== Proteins in the culture supernatant of Lactobacillus curvatus TMW 1.624 grown in sausage model medium ==

Lactobacillus curvatus TMW 1.624 is a meat starter strain that suppresses competing lactobacilli in fermented sausage, an effect linked to the several bacteriocins encoded in its genome. Bacteriocins are small antimicrobial peptides that are released from the cell. The strain was grown in a modified meat-simulation medium (mMSM), and the cell-free supernatant was analysed by label-free proteomics to see which proteins, including bacteriocins, are released into the medium. Spectra were matched only against this strain's own predicted proteome, so medium-derived proteins would not be identified.

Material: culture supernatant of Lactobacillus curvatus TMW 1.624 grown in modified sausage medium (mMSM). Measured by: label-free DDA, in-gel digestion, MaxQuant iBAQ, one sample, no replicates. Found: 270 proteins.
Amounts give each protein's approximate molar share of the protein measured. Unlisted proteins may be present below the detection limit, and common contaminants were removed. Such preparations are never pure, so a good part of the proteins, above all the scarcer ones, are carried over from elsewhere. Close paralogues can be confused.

1. L_curvatus_TMW1_624_A4W72_00610 – hypothetical protein: 26%
2. L_curvatus_TMW1_624_A4W72_09040 – cell surface protein: 13%
3. L_curvatus_TMW1_624_A4W72_00940 – hypothetical protein: 9.5%
4. L_curvatus_TMW1_624_A4W72_00130 – hypothetical protein: 5.1%
5. L_curvatus_TMW1_624_A4W72_00705 – hypothetical protein: 4.6%
6. L_curvatus_TMW1_624_A4W72_02755 – type I glyceraldehyde-3-phosphate dehydrogenase: 3.7%
7. L_curvatus_TMW1_624_A4W72_07485 – N-acetylmuramoyl-L-alanine amidase: 2.8%
8. L_curvatus_TMW1_624_A4W72_07340 – cell surface protein: 2%
9. L_curvatus_TMW1_624_A4W72_10040 – serine protease: 1.4%
10. L_curvatus_TMW1_624_A4W72_05905 – peptidase M23: 1.3%
11. L_curvatus_TMW1_624_A4W72_05335 – 30S ribosomal protein S21: 1%
12. L_curvatus_TMW1_624_A4W72_09350 – 50S ribosomal protein L24: 0.91%
13. L_curvatus_TMW1_624_A4W72_07610 – phosphocarrier protein HPr: 0.9%
14. L_curvatus_TMW1_624_A4W72_08130 – cold-shock protein: 0.78%
15. L_curvatus_TMW1_624_A4W72_09290 – 30S ribosomal protein S13: 0.73%
16. L_curvatus_TMW1_624_A4W72_08410 – L-lactate dehydrogenase: 0.72%
17. L_curvatus_TMW1_624_A4W72_00665 – bacteriocin: 0.69%
18. L_curvatus_TMW1_624_A4W72_03565 – 50S ribosomal protein L28: 0.67%
19. L_curvatus_TMW1_624_A4W72_02875 – peptidylprolyl isomerase: 0.67%
20. L_curvatus_TMW1_624_A4W72_09320 – 50S ribosomal protein L30: 0.66%
21. L_curvatus_TMW1_624_A4W72_03435 – 50S ribosomal protein L21: 0.61%
22. L_curvatus_TMW1_624_A4W72_09410 – 30S ribosomal protein S10: 0.58%
23. L_curvatus_TMW1_624_A4W72_09395 – 50S ribosomal protein L23: 0.58%
24. L_curvatus_TMW1_624_A4W72_09285 – 30S ribosomal protein S11: 0.56%
25. L_curvatus_TMW1_624_A4W72_10875 – hypothetical protein: 0.55%
26. L_curvatus_TMW1_624_A4W72_04400 – 50S ribosomal protein L32: 0.54%
27. L_curvatus_TMW1_624_A4W72_00615 – hypothetical protein: 0.52%
28. L_curvatus_TMW1_624_A4W72_02115 – glycerol phosphate lipoteichoic acid synthase: 0.51%
29. L_curvatus_TMW1_624_A4W72_07870 – transcriptional regulator: 0.49%
30. L_curvatus_TMW1_624_A4W72_01145 – LytR family transcriptional regulator: 0.47%
31. L_curvatus_TMW1_624_A4W72_06950 – 50S ribosomal protein L33: 0.45%
32. L_curvatus_TMW1_624_A4W72_00180 – hypothetical protein: 0.45%
33. L_curvatus_TMW1_624_A4W72_05380 – N-acetylmuramoyl-L-alanine amidase: 0.44%
34. L_curvatus_TMW1_624_A4W72_09325 – 30S ribosomal protein S5: 0.44%
35. L_curvatus_TMW1_624_A4W72_06140 – hypothetical protein: 0.44%
36. L_curvatus_TMW1_624_A4W72_04520 – DNA-binding protein: 0.42%
37. L_curvatus_TMW1_624_A4W72_09785 – hypothetical protein: 0.41%
38. L_curvatus_TMW1_624_A4W72_09335 – 50S ribosomal protein L6: 0.39%
39. L_curvatus_TMW1_624_A4W72_09790 – hypothetical protein: 0.39%
40. L_curvatus_TMW1_624_A4W72_09365 – 50S ribosomal protein L29: 0.37%
41. L_curvatus_TMW1_624_A4W72_09380 – 50S ribosomal protein L22: 0.36%
42. L_curvatus_TMW1_624_A4W72_09385 – 30S ribosomal protein S19: 0.36%
43. L_curvatus_TMW1_624_A4W72_02770 – phosphopyruvate hydratase: 0.36%
44. L_curvatus_TMW1_624_A4W72_01120 – hypothetical protein: 0.35%
45. L_curvatus_TMW1_624_A4W72_09245 – 50S ribosomal protein L13: 0.34%
46. L_curvatus_TMW1_624_A4W72_08520 – 50S ribosomal protein L31: 0.33%
47. L_curvatus_TMW1_624_A4W72_04435 – pyruvate kinase: 0.33%
48. L_curvatus_TMW1_624_A4W72_09340 – 30S ribosomal protein S8: 0.32%
49. L_curvatus_TMW1_624_A4W72_08385 – septum formation initiator family protein: 0.32%
50. L_curvatus_TMW1_624_A4W72_08075 – CamS family sex pheromone protein: 0.29%
51. L_curvatus_TMW1_624_A4W72_09435 – 30S ribosomal protein S12: 0.28%
52. L_curvatus_TMW1_624_A4W72_10155 – hypothetical protein: 0.27%
53. L_curvatus_TMW1_624_A4W72_09240 – 30S ribosomal protein S9: 0.26%
54. L_curvatus_TMW1_624_A4W72_01405 – hypothetical protein: 0.25%
55. L_curvatus_TMW1_624_A4W72_10480 – 30S ribosomal protein S6: 0.25%
56. L_curvatus_TMW1_624_A4W72_02575 – hypothetical protein: 0.25%
57. L_curvatus_TMW1_624_A4W72_07940 – fructose-bisphosphate aldolase: 0.24%
58. L_curvatus_TMW1_624_A4W72_04260 – 30S ribosomal protein S20: 0.22%
59. L_curvatus_TMW1_624_A4W72_09330 – 50S ribosomal protein L18: 0.21%
60. L_curvatus_TMW1_624_A4W72_08870 – 50S ribosomal protein L7/L12: 0.21%
61. L_curvatus_TMW1_624_A4W72_09390 – 50S ribosomal protein L2: 0.21%
62. L_curvatus_TMW1_624_A4W72_09130 – hypothetical protein: 0.2%
63. L_curvatus_TMW1_624_A4W72_03445 – 50S ribosomal protein L27: 0.19%
64. L_curvatus_TMW1_624_A4W72_10890 – hypothetical protein: 0.19%
65. L_curvatus_TMW1_624_A4W72_02760 – phosphoglycerate kinase: 0.18%
66. L_curvatus_TMW1_624_A4W72_01395 – molecular chaperone GroEL: 0.18%
67. L_curvatus_TMW1_624_A4W72_09300 – translation initiation factor IF-1: 0.17%
68. L_curvatus_TMW1_624_A4W72_08900 – 50S ribosomal protein L11: 0.17%
69. L_curvatus_TMW1_624_A4W72_06190 – peptidase M23: 0.17%
70. L_curvatus_TMW1_624_A4W72_08895 – 50S ribosomal protein L1: 0.16%
71. L_curvatus_TMW1_624_A4W72_03595 – peptide ABC transporter substrate-binding protein: 0.16%
72. L_curvatus_TMW1_624_A4W72_09315 – 50S ribosomal protein L15: 0.16%
73. L_curvatus_TMW1_624_A4W72_03675 – 50S ribosomal protein L19: 0.16%
74. L_curvatus_TMW1_624_A4W72_02765 – triose-phosphate isomerase: 0.15%
75. L_curvatus_TMW1_624_A4W72_05440 – rod shape-determining protein MreC: 0.14%
76. L_curvatus_TMW1_624_A4W72_08875 – 50S ribosomal protein L10: 0.14%
77. L_curvatus_TMW1_624_A4W72_07100 – hypothetical protein: 0.14%
78. L_curvatus_TMW1_624_A4W72_03290 – cold-shock protein: 0.14%
79. L_curvatus_TMW1_624_A4W72_01390 – co-chaperone GroES: 0.14%
80. L_curvatus_TMW1_624_A4W72_09360 – 30S ribosomal protein S17: 0.13%
81. L_curvatus_TMW1_624_A4W72_09795 – hypothetical protein: 0.13%
82. L_curvatus_TMW1_624_A4W72_09355 – 50S ribosomal protein L14: 0.12%
83. L_curvatus_TMW1_624_A4W72_10135 – class A sortase: 0.11%
84. L_curvatus_TMW1_624_A4W72_09590 – ABC transporter: 0.11%
85. L_curvatus_TMW1_624_A4W72_07290 – translation initiation factor IF-3: 0.1%
86. L_curvatus_TMW1_624_A4W72_07745 – glutamine ABC transporter substrate-binding protein: 0.099%
87. L_curvatus_TMW1_624_A4W72_00760 – phosphoglyceromutase: 0.092%
88. L_curvatus_TMW1_624_A4W72_07280 – 50S ribosomal protein L20: 0.088%
89. L_curvatus_TMW1_624_A4W72_01070 – BMP family ABC transporter substrate-binding protein: 0.088%
90. L_curvatus_TMW1_624_A4W72_01985 – NAD-dependent malic enzyme: 0.087%
91. L_curvatus_TMW1_624_A4W72_09405 – 50S ribosomal protein L3: 0.081%
92. L_curvatus_TMW1_624_A4W72_08265 – hypothetical protein: 0.081%
93. L_curvatus_TMW1_624_A4W72_08260 – hypothetical protein: 0.079%
94. L_curvatus_TMW1_624_A4W72_09430 – 30S ribosomal protein S7: 0.076%
95. L_curvatus_TMW1_624_A4W72_06005 – hypothetical protein: 0.074%
96. L_curvatus_TMW1_624_A4W72_01260 – glycine/betaine ABC transporter: 0.072%
97. L_curvatus_TMW1_624_A4W72_06260 – glucose-6-phosphate isomerase: 0.071%
98. L_curvatus_TMW1_624_A4W72_02015 – hypothetical protein: 0.07%
99. L_curvatus_TMW1_624_A4W72_06220 – hypothetical protein: 0.066%
100. L_curvatus_TMW1_624_A4W72_01555 – thiol reductase thioredoxin: 0.065%
101. L_curvatus_TMW1_624_A4W72_10330 – glycine/betaine ABC transporter substrate-binding protein: 0.064%
102. L_curvatus_TMW1_624_A4W72_09370 – 50S ribosomal protein L16: 0.063%
103. L_curvatus_TMW1_624_A4W72_03970 – tyrosine decarboxylase: 0.063%
104. L_curvatus_TMW1_624_A4W72_00995 – hypothetical protein: 0.061%
105. L_curvatus_TMW1_624_A4W72_08140 – hypothetical protein: 0.057%
106. L_curvatus_TMW1_624_A4W72_10050 – hypothetical protein: 0.057%
107. L_curvatus_TMW1_624_A4W72_06435 – molecular chaperone DnaK: 0.056%
108. L_curvatus_TMW1_624_A4W72_04430 – ATP-dependent 6-phosphofructokinase: 0.054%
109. L_curvatus_TMW1_624_A4W72_03000 – hypothetical protein: 0.051%
110. L_curvatus_TMW1_624_A4W72_07165 – transcription elongation factor GreA: 0.049%
111. L_curvatus_TMW1_624_A4W72_00175 – hypothetical protein: 0.047%
112. L_curvatus_TMW1_624_A4W72_09345 – 50S ribosomal protein L5: 0.047%
113. L_curvatus_TMW1_624_A4W72_06595 – elongation factor Ts: 0.047%
114. L_curvatus_TMW1_624_A4W72_07175 – ABC transporter substrate-binding protein: 0.047%
115. L_curvatus_TMW1_624_A4W72_10855 – hypothetical protein: 0.046%
116. L_curvatus_TMW1_624_A4W72_01015 – hypothetical protein: 0.046%
117. L_curvatus_TMW1_624_A4W72_08425 – hypothetical protein: 0.044%
118. L_curvatus_TMW1_624_A4W72_06930 – glucokinase: 0.043%
119. L_curvatus_TMW1_624_A4W72_02680 – hypothetical protein: 0.042%
120. L_curvatus_TMW1_624_A4W72_09275 – 50S ribosomal protein L17: 0.042%
121. L_curvatus_TMW1_624_A4W72_05515 – universal stress protein UspA: 0.042%
122. L_curvatus_TMW1_624_A4W72_04280 – elongation factor Tu: 0.04%
123. L_curvatus_TMW1_624_A4W72_08605 – ribose-phosphate pyrophosphokinase: 0.039%
124. L_curvatus_TMW1_624_A4W72_06585 – ribosome recycling factor: 0.037%
125. L_curvatus_TMW1_624_A4W72_00365 – DNA starvation/stationary phase protection protein: 0.035%
126. L_curvatus_TMW1_624_A4W72_04510 – 30S ribosomal protein S1: 0.034%
127. L_curvatus_TMW1_624_A4W72_09425 – elongation factor G: 0.031%
128. L_curvatus_TMW1_624_A4W72_05680 – hypothetical protein: 0.031%
129. L_curvatus_TMW1_624_A4W72_10475 – single-stranded DNA-binding protein: 0.03%
130. L_curvatus_TMW1_624_A4W72_02490 – ATP-dependent Clp protease proteolytic subunit: 0.03%
131. L_curvatus_TMW1_624_A4W72_09400 – 50S ribosomal protein L4: 0.029%
132. L_curvatus_TMW1_624_A4W72_06920 – hypothetical protein: 0.029%
133. L_curvatus_TMW1_624_A4W72_02255 – XRE family transcriptional regulator: 0.028%
134. L_curvatus_TMW1_624_A4W72_09280 – DNA-directed RNA polymerase subunit alpha: 0.028%
135. L_curvatus_TMW1_624_A4W72_03960 – cold-shock protein: 0.028%
136. L_curvatus_TMW1_624_A4W72_06150 – hypothetical protein: 0.028%
137. L_curvatus_TMW1_624_A4W72_06240 – hypothetical protein: 0.027%
138. L_curvatus_TMW1_624_A4W72_01110 – D-alanyl-D-alanine carboxypeptidase: 0.027%
139. L_curvatus_TMW1_624_A4W72_03545 – protein kinase: 0.027%
140. L_curvatus_TMW1_624_A4W72_01020 – hypothetical protein: 0.024%
141. L_curvatus_TMW1_624_A4W72_04095 – cysteine desulfurase: 0.024%
142. L_curvatus_TMW1_624_A4W72_04705 – manganese-dependent inorganic pyrophosphatase: 0.023%
143. L_curvatus_TMW1_624_A4W72_06600 – 30S ribosomal protein S2: 0.023%
144. L_curvatus_TMW1_624_A4W72_05970 – hypothetical protein: 0.023%
145. L_curvatus_TMW1_624_A4W72_10255 – hypothetical protein: 0.022%
146. L_curvatus_TMW1_624_A4W72_00300 – permease: 0.022%
147. L_curvatus_TMW1_624_A4W72_03965 – tyrosine--tRNA ligase: 0.02%
148. L_curvatus_TMW1_624_A4W72_08740 – DNA-entry nuclease: 0.019%
149. L_curvatus_TMW1_624_A4W72_00095 – S26 family signal peptidase: 0.019%
150. L_curvatus_TMW1_624_A4W72_05745 – F0F1 ATP synthase subunit alpha: 0.019%
151. L_curvatus_TMW1_624_A4W72_01580 – D-alanyl-lipoteichoic acid biosynthesis protein DltD: 0.019%
152. L_curvatus_TMW1_624_A4W72_08135 – hypothetical protein: 0.019%
153. L_curvatus_TMW1_624_A4W72_04055 – lactate racemization operon protein LarA: 0.018%
154. L_curvatus_TMW1_624_A4W72_10100 – 1,3-propanediol dehydrogenase: 0.018%
155. L_curvatus_TMW1_624_A4W72_02480 – MarR family transcriptional regulator: 0.017%
156. L_curvatus_TMW1_624_A4W72_05465 – valine--tRNA ligase: 0.017%
157. L_curvatus_TMW1_624_A4W72_11050 – hypothetical protein: 0.016%
158. L_curvatus_TMW1_624_A4W72_09455 – hypothetical protein: 0.016%
159. L_curvatus_TMW1_624_A4W72_00120 – 2-Cys peroxiredoxin: 0.016%
160. L_curvatus_TMW1_624_A4W72_00510 – peptidase U34: 0.015%
161. L_curvatus_TMW1_624_A4W72_09375 – 30S ribosomal protein S3: 0.015%
162. L_curvatus_TMW1_624_A4W72_01125 – metal ABC transporter substrate-binding protein: 0.014%
163. L_curvatus_TMW1_624_A4W72_08295 – pyrroline-5-carboxylate reductase: 0.014%
164. L_curvatus_TMW1_624_A4W72_05150 – hypothetical protein: 0.013%
165. L_curvatus_TMW1_624_A4W72_10215 – heat-shock protein Hsp20: 0.013%
166. L_curvatus_TMW1_624_A4W72_10460 – 50S ribosomal protein L9: 0.013%
167. L_curvatus_TMW1_624_A4W72_01660 – carboxypeptidase: 0.013%
168. L_curvatus_TMW1_624_A4W72_04235 – peptidase: 0.013%
169. L_curvatus_TMW1_624_A4W72_02435 – thioredoxin-disulfide reductase: 0.012%
170. L_curvatus_TMW1_624_A4W72_07605 – phosphoenolpyruvate--protein phosphotransferase: 0.012%
171. L_curvatus_TMW1_624_A4W72_08015 – acyltransferase: 0.012%
172. L_curvatus_TMW1_624_A4W72_07335 – MarR family transcriptional regulator: 0.012%
173. L_curvatus_TMW1_624_A4W72_02350 – phosphate ABC transporter substrate-binding protein: 0.012%
174. L_curvatus_TMW1_624_A4W72_07625 – hypothetical protein: 0.012%
175. L_curvatus_TMW1_624_A4W72_06710 – cell surface protein: 0.011%
176. L_curvatus_TMW1_624_A4W72_06490 – ribosome-binding factor A: 0.011%
177. L_curvatus_TMW1_624_A4W72_07260 – RNA-binding protein: 0.011%
178. L_curvatus_TMW1_624_A4W72_00410 – glutamine-hydrolyzing GMP synthase: 0.01%
179. L_curvatus_TMW1_624_A4W72_03805 – penicillin-binding protein: 0.01%
180. L_curvatus_TMW1_624_A4W72_06675 – adenine phosphoribosyltransferase: 0.0095%
181. L_curvatus_TMW1_624_A4W72_00840 – thiol reductase thioredoxin: 0.0093%
182. L_curvatus_TMW1_624_A4W72_06885 – type I glutamate--ammonia ligase: 0.0092%
183. L_curvatus_TMW1_624_A4W72_02850 – carboxypeptidase: 0.0089%
184. L_curvatus_TMW1_624_A4W72_09305 – adenylate kinase: 0.0089%
185. L_curvatus_TMW1_624_A4W72_08380 – RNA-binding protein S1: 0.0089%
186. L_curvatus_TMW1_624_A4W72_06685 – UDP-glucose 4-epimerase GalE: 0.0087%
187. L_curvatus_TMW1_624_A4W72_00740 – D-ribose ABC transporter substrate-binding protein: 0.0086%
188. L_curvatus_TMW1_624_A4W72_00490 – alkaline-shock protein: 0.0085%
189. L_curvatus_TMW1_624_A4W72_06955 – cell division protein FtsI: 0.0084%
190. L_curvatus_TMW1_624_A4W72_06440 – nucleotide exchange factor GrpE: 0.0084%
191. L_curvatus_TMW1_624_A4W72_05770 – uracil phosphoribosyltransferase: 0.0082%
192. L_curvatus_TMW1_624_A4W72_06750 – hydroxyacid dehydrogenase: 0.0082%
193. L_curvatus_TMW1_624_A4W72_07495 – copper homeostasis protein CutC: 0.0081%
194. L_curvatus_TMW1_624_A4W72_10220 – D-alanine--D-alanine ligase: 0.0078%
195. L_curvatus_TMW1_624_A4W72_05090 – peptidase: 0.0076%
196. L_curvatus_TMW1_624_A4W72_00105 – penicillin-binding protein: 0.0074%
197. L_curvatus_TMW1_624_A4W72_01295 – aminopeptidase: 0.0074%
198. L_curvatus_TMW1_624_A4W72_01690 – dipeptidase PepV: 0.0068%
199. L_curvatus_TMW1_624_A4W72_05655 – methionine ABC transporter substrate-binding protein: 0.0065%
200. L_curvatus_TMW1_624_A4W72_08880 – acetate kinase: 0.0065%
201. L_curvatus_TMW1_624_A4W72_11060 – hypothetical protein: 0.0064%
202. L_curvatus_TMW1_624_A4W72_06580 – phage infection protein: 0.0063%
203. L_curvatus_TMW1_624_A4W72_10350 – 2,5-diketo-D-gluconic acid reductase: 0.0063%
204. L_curvatus_TMW1_624_A4W72_04375 – acyltransferase: 0.0062%
205. L_curvatus_TMW1_624_A4W72_03655 – 30S ribosomal protein S16: 0.0061%
206. L_curvatus_TMW1_624_A4W72_04895 – ribonucleotide-diphosphate reductase subunit beta: 0.006%
207. L_curvatus_TMW1_624_A4W72_04420 – hypothetical protein: 0.0058%
208. L_curvatus_TMW1_624_A4W72_01705 – cell surface protein: 0.0057%
209. L_curvatus_TMW1_624_A4W72_04285 – trigger factor: 0.0056%
210. L_curvatus_TMW1_624_A4W72_04575 – lysophospholipase: 0.0055%
211. L_curvatus_TMW1_624_A4W72_02040 – PTS mannose transporter subunit EIIAB: 0.0053%
212. L_curvatus_TMW1_624_A4W72_05070 – penicillin-binding protein: 0.0052%
213. L_curvatus_TMW1_624_A4W72_01655 – catabolite control protein A: 0.005%
214. L_curvatus_TMW1_624_A4W72_06500 – hypothetical protein: 0.0049%
215. L_curvatus_TMW1_624_A4W72_00185 – hypothetical protein: 0.0049%
216. L_curvatus_TMW1_624_A4W72_02720 – NAD(FAD)-dependent dehydrogenase: 0.0049%
217. L_curvatus_TMW1_624_A4W72_05255 – peptidase T: 0.0048%
218. L_curvatus_TMW1_624_A4W72_09990 – glycine/betaine ABC transporter permease: 0.0048%
219. L_curvatus_TMW1_624_A4W72_04645 – aldose epimerase: 0.0047%
220. L_curvatus_TMW1_624_A4W72_09045 – CoA-disulfide reductase: 0.0042%
221. L_curvatus_TMW1_624_A4W72_02375 – phosphate transport system regulatory protein PhoU: 0.0042%
222. L_curvatus_TMW1_624_A4W72_06430 – molecular chaperone DnaJ: 0.004%
223. L_curvatus_TMW1_624_A4W72_04760 – 6-phosphogluconate dehydratase: 0.004%
224. L_curvatus_TMW1_624_A4W72_04570 – fatty acid-binding protein DegV: 0.004%
225. L_curvatus_TMW1_624_A4W72_01065 – ABC transporter substrate-binding protein: 0.0038%
226. L_curvatus_TMW1_624_A4W72_07300 – threonine--tRNA ligase: 0.0038%
227. L_curvatus_TMW1_624_A4W72_00305 – fructose-2,6-bisphosphatase: 0.0037%
228. L_curvatus_TMW1_624_A4W72_05350 – hypothetical protein: 0.0036%
229. L_curvatus_TMW1_624_A4W72_10405 – redox-regulated ATPase YchF: 0.0036%
230. L_curvatus_TMW1_624_A4W72_05870 – ABC transporter permease: 0.0036%
231. L_curvatus_TMW1_624_A4W72_05930 – hypothetical protein: 0.0035%
232. L_curvatus_TMW1_624_A4W72_05740 – F0F1 ATP synthase subunit gamma: 0.0035%
233. L_curvatus_TMW1_624_A4W72_07225 – phosphogluconate dehydrogenase (NADP(+)-dependent, decarboxylating): 0.0034%
234. L_curvatus_TMW1_624_A4W72_05085 – asparagine--tRNA ligase: 0.0034%
235. L_curvatus_TMW1_624_A4W72_11055 – hypothetical protein: 0.0033%
236. L_curvatus_TMW1_624_A4W72_08035 – aspartyl/glutamyl-tRNA amidotransferase subunit B: 0.0032%
237. L_curvatus_TMW1_624_A4W72_07880 – type I methionyl aminopeptidase: 0.0031%
238. L_curvatus_TMW1_624_A4W72_03585 – phosphate acyltransferase: 0.0031%
239. L_curvatus_TMW1_624_A4W72_02570 – NAD-dependent dehydratase: 0.0029%
240. L_curvatus_TMW1_624_A4W72_08350 – lysine--tRNA ligase: 0.0029%
241. L_curvatus_TMW1_624_A4W72_10055 – hypothetical protein: 0.0025%
242. L_curvatus_TMW1_624_A4W72_00245 – sugar ABC transporter substrate-binding protein: 0.0025%
243. L_curvatus_TMW1_624_A4W72_08665 – hypothetical protein: 0.0024%
244. L_curvatus_TMW1_624_A4W72_04200 – GTP-binding protein TypA: 0.0023%
245. L_curvatus_TMW1_624_A4W72_03630 – hypothetical protein: 0.0023%
246. L_curvatus_TMW1_624_A4W72_06560 – proline--tRNA ligase: 0.0023%
247. L_curvatus_TMW1_624_A4W72_07390 – arginine--tRNA ligase: 0.0022%
248. L_curvatus_TMW1_624_A4W72_01650 – dipeptidase: 0.002%
249. L_curvatus_TMW1_624_A4W72_06090 – single-stranded DNA-binding protein: 0.0019%
250. L_curvatus_TMW1_624_A4W72_01190 – phosphoketolase: 0.0017%
251. L_curvatus_TMW1_624_A4W72_08365 – cell division protein FtsH: 0.0016%
252. L_curvatus_TMW1_624_A4W72_04640 – HslU--HslV peptidase ATPase subunit: 0.0015%
253. L_curvatus_TMW1_624_A4W72_04650 – acetolactate synthase: 0.0014%
254. L_curvatus_TMW1_624_A4W72_08040 – aspartyl/glutamyl-tRNA amidotransferase subunit A: 0.0014%
255. L_curvatus_TMW1_624_A4W72_06520 – lactate dehydrogenase: 0.0013%
256. L_curvatus_TMW1_624_A4W72_10190 – peptidase M13: 0.0013%
257. L_curvatus_TMW1_624_A4W72_01460 – tRNA preQ1(34) S-adenosylmethionine ribosyltransferase-isomerase QueA: 0.0012%
258. L_curvatus_TMW1_624_A4W72_04305 – ABC transporter permease: 0.0012%
259. L_curvatus_TMW1_624_A4W72_07095 – phosphoglucosamine mutase: 0.0012%
260. L_curvatus_TMW1_624_A4W72_07480 – leucine--tRNA ligase: 0.0012%
261. L_curvatus_TMW1_624_A4W72_07905 – UDP-N-acetyl glucosamine 2-epimerase: 0.0012%
262. L_curvatus_TMW1_624_A4W72_05295 – glycine--tRNA ligase subunit beta: 0.0011%
263. L_curvatus_TMW1_624_A4W72_05965 – hypothetical protein: 0.0011%
264. L_curvatus_TMW1_624_A4W72_08025 – 23S rRNA (uracil-5-)-methyltransferase RumA: 0.0011%
265. L_curvatus_TMW1_624_A4W72_02240 – hypothetical protein: 0.0009%
266. L_curvatus_TMW1_624_A4W72_00030 – oligoendopeptidase: 0.00089%
267. L_curvatus_TMW1_624_A4W72_07085 – glutamine--fructose-6-phosphate aminotransferase: 0.00081%
268. L_curvatus_TMW1_624_A4W72_06910 – aluminum resistance protein: 0.0008%
269. L_curvatus_TMW1_624_A4W72_01160 – aspartate--tRNA ligase: 0.00072%
270. L_curvatus_TMW1_624_A4W72_00870 – peptidase: 0.00047%

Secreted and surface-associated proteins lead the list, including several uncharacterised hypothetical proteins, cell surface proteins and a serine protease, as well as N-acetylmuramoyl-L-alanine amidases and an M23 peptidase, which are typical of cell-wall remodelling. A bacteriocin is among the more abundant detected proteins. Many ribosomal proteins and glycolytic enzymes such as glyceraldehyde-3-phosphate dehydrogenase, enolase and pyruvate kinase are also present; these normally sit inside the cell and most likely come from lysed cells, although some glycolytic enzymes are known to occur on bacterial surfaces. Values are each protein's molar share of the total detected protein in a single sample, not absolute amounts.